Title: ARL13B – ADP-ribosylation factor-like protein 13B, Homo sapiens

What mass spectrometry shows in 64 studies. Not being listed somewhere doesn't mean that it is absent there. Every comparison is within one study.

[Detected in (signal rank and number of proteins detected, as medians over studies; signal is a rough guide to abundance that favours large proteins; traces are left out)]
  soleus muscle	#1800 of 5800 (1 study)
  urine	#1300 of 2000 (1 study)
  22Rv1 cells	#3100 of 7300 (1 study)
  U2OS cells	#3900 of 8700 (1 study)
  OV231 cells	#3600 of 7200 (1 study)
  A431 cells	#4000 of 7900 (1 study)
  NCI-H1975 cells	#4000 of 7900 (1 study)
  OVCAR-3 cells	#4100 of 7300 (1 study)
  OVCAR-8 cells	#4100 of 6600 (1 study)
  K562 cells	#4500 of 7500 (1 study)
  BLM cells	#4700 of 7700 (1 study)
  HT-29 cells	#4800 of 8000 (2 studies, 4400 to 5200)
  cervical squamous cell carcinoma cells	#4300 of 6300 (1 study)
  HEK293T cells	#4900 of 8100 (5 studies, 1100 to 5500)
  HEK293 cells	#5100 of 8800 (4 studies, 2900 to 7100)
  Flp-In T-REx 293 cells	#5100 of 8300 (1 study)
  cultured cancer cells	#5200 of 8300 (1 study)
  Huh7 cells	#5000 of 7400 (1 study)
  OV81.2 cells	#5000 of 7200 (1 study)
  A549 cells (Homo sapiens with Influenza A virus)	#5500 of 8600 (1 study)
  KBM-7 cells	#5200 of 7500 (1 study)
  KYSE-270 cells	#5600 of 8300 (1 study)
  SW620 cells	#5500 of 7900 (1 study)
  SEM cells	#5600 of 8100 (1 study)
  A375 cells	#5900 of 9000 (1 study)
  JJN-3 cells	#5800 of 8400 (1 study)
  NCI-H660 cells	#6500 of 9500 (1 study)

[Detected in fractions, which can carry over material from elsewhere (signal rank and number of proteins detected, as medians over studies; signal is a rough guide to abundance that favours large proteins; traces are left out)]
  HEK293T cells, lysosomes	#590 of 2600 (1 study)
  A549 cells, late endosomes (Homo sapiens with Influenza A virus)	#1500 of 7200 (1 study)
  A549 cells, early endosomes (Homo sapiens with Influenza A virus)	#1600 of 7400 (1 study)

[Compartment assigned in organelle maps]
  Golgi apparatus, including endosome and lysosome (UniProt gives cell projection and cilium membrane)	HCC827 cells, MCF7 cells
  endoplasmic reticulum, including peroxisome (UniProt gives cell projection and cilium membrane)	NCI-H322 cells
  plasma membrane	A549 cells

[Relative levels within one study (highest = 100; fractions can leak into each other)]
  HCC1143 cells 100, CAL-51 cells 94, MCF7 cells 80, MDA-MB-157 cells 75, down to BT-20 cells 50
  MDA-MB-231 cells 100, MDA-MB-468 cells 92, MDA-MB-453 cells 79, BT-549 cells 77, down to HCC2157 cells 54
  HEK293T cells 100, U2OS cells 45, RPE1 cells 36, HCT116 cells 35
  A431 cells 100, NCI-H1975 cells 92, K562 cells 61, LPS141 cells 60, down to SK-MEL-2 cells 37
  fractions of MDA-MB-231 cells: small extracellular vesicles 100, blebbisomes 96, motile vesicles 61, large extracellular vesicles 43

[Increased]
  EBV infection (2 days) vs uninfected, in primary B cells isolated from human peripheral blood and cultured: 2.1× (n=3)
  WEHI-092 (10 µM, 6 h) vs DMSO, in human DLD-1 colorectal cancer cells: 1.5× (n=5)
  WEHI-092 (6 h) vs DMSO, in human DLD-1 colorectal adenocarcinoma cells: 1.5× (n=5)
  embryoid body differentiation vs undifferentiated stem cells, in embryoid bodies differentiated from human H9 embryonic stem cells vs human H9 embryonic stem cells: 1.4× (n=3)
  MG132 vs DMSO in complete medium, in human HEK293T cells: 1.7× (n=4)
  14 days on 3D PDMS scaffolds vs day 0, in CD34-positive hematopoietic stem cells from mobilized peripheral blood of healthy donors, expanded in vitro: 2× (n=4)
  Torin2 (24 h) vs DMSO, in human HMC3 microglial cells: 1.6× (n=3)
  CL1-5 cell line vs CL1-0 cell line, in membrane proteins from human lung adenocarcinoma cell lines: 2.1× (n=3)
  hydroxychloroquine vs water control, in human MIA PaCa-2 pancreatic cancer cells: quantified only in HCQ (n=3)
  EZH2 inhibitor vs DMSO, in human OCI-Ly8 diffuse large B cell lymphoma cells: 1.6× (n=4)
  DON vs untreated, in human U1 promonocytic cells latently infected with HIV-1: 1.4× (n=3)
  DON vs untreated, in human U937 promonocytic cells: 1.5× (n=3)

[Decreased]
  Torin vs DMSO, in cultured human cells (FamC set): 1.5× (n=4)
  gefitinib-resistant HCC827/GR vs parental HCC827, in human HCC827 lung adenocarcinoma cells: 3× (n=3)
  chronic heat stress 39 °C for 1 day vs 37 °C, wild type, in human HEK293T cells: 1.5× (n=3)
  MARCHF6 knockout vs non-targeting control, in human HEK293T cells: 1.8× (n=3)
  day 7 of neuronal induction vs undifferentiated iPSCs, in human iPSC-derived cells carrying doxycycline-inducible NGN2, cultured feeder-free: quantified only in iPSC (n=3)
  day 14 of neuronal induction vs undifferentiated iPSCs, in human iPSC-derived cells carrying doxycycline-inducible NGN2, cultured feeder-free: quantified only in iPSC (n=3)
  tamoxifen-resistant (TAMR) vs parental, both serum-starved and unstimulated, in human MCF7 breast cancer cells: 1.8× (n=3)
  palbociclib (7 days) vs DMSO, in serum-containing medium, in human MDA-MB-231 breast cancer cells: 2.1× (n=2)
  palbociclib (7 days) vs DMSO, serum-free medium for the last 24 h, in human MDA-MB-231 breast cancer cells: 2× (n=3)
  5 uM brequinar (24 h) vs DMSO, in human PaTu-8988T pancreatic cancer cells: 1.7× (n=3)

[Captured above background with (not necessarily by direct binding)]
  mycBirA*-Rab11a vs mycBirA* alone, in streptavidin pull-downs from human A2780 ovarian cancer cells expressing mycBirA*: quantified only in Rab11a (n=4)
  mycBirA*-Rab25 vs mycBirA* alone, in streptavidin pull-downs from human A2780 ovarian cancer cells expressing mycBirA*: quantified only in Rab25 (n=4)
  wild-type KRAS PhastID pull-down vs no-bait control, in PhastID proximity-labeling streptavidin pull-downs from human A549 cells: quantified only in KRAS WT bait (n=3)
  KRAS G12C PhastID pull-down vs no-bait control, in PhastID proximity-labeling streptavidin pull-downs from human A549 cells: quantified only in KRAS G12C bait (n=3)
  KRAS G12D PhastID pull-down vs no-bait control, in PhastID proximity-labeling streptavidin pull-downs from human A549 cells: quantified only in KRAS G12D bait (n=3)
  Kir2.1 wild-type BioID vs transmembrane control BioID, in BirA*-FLAG bait BioID streptavidin pull-downs from human Flp-In T-REx 293 cells: 8.3× (n=3)
  Kir2.1 Δ314-315 mutant BioID vs transmembrane control BioID, in BirA*-FLAG bait BioID streptavidin pull-downs from human Flp-In T-REx 293 cells: 4.3× (n=3)
  EPHB6-BirA*-FLAG pull-down vs YFP-BirA*-FLAG control, in streptavidin pull-downs from human Flp-In T-REx HEK293 cells expressing BirA* fusion proteins, treated with tetracycline and biotin: 13× (n=3)
  LYN-miniTurbo pull-down vs GFP-miniTurbo, both DMSO, in streptavidin pull-downs of miniTurbo proximity labelling in human Flp-In T-REx 293 cells: 4.5× (n=3)
  with hydroxylamine vs without hydroxylamine, in acyl-biotin exchange pull-downs from human HEK293T cells: quantified only in with hydroxylamine (n=2)
  alk-16 labelling vs DMSO, both hydroxylamine eluted, in click chemistry streptavidin pull-downs (hydroxylamine eluted) from human HEK293T cells: quantified only in alk-16 (n=3)
  endosome APEX2 (2xFYVE) vs cytosolic APEX2 (NES), in streptavidin pull-downs of APEX2-biotinylated proteins from human HEK293T cells: 2.1× (n=3)
  lysosomal APEX2 (LAMP1) vs cytosolic APEX2 (NES), in streptavidin pull-downs of APEX2-biotinylated proteins from human HEK293T cells: 3.8× (n=3)
  late endosome/lysosome APEX2 (LAMTOR1) vs cytosolic APEX2 (NES), in streptavidin pull-downs of APEX2-biotinylated proteins from human HEK293T cells: 3.5× (n=3)
  EPHA2-BirA*-FLAG BioID vs YFP-BirA*-FLAG control, in streptavidin pull-downs from human HEK293 T-REx cells expressing BirA*-FLAG fusions, induced with tetracycline and treated with biotin: 8.6× (n=3)

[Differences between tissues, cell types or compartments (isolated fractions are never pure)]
  MoVes vs small EVs, in extracellular vesicles from human MDA-MB-231 breast cancer cells: 1.6× lower (n=3)

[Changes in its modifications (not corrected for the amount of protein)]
  S421 phosphorylation (Q3SXY8): 10% serum (10 min) vs untreated, in human ML-1 cells: 20× lower (n=4)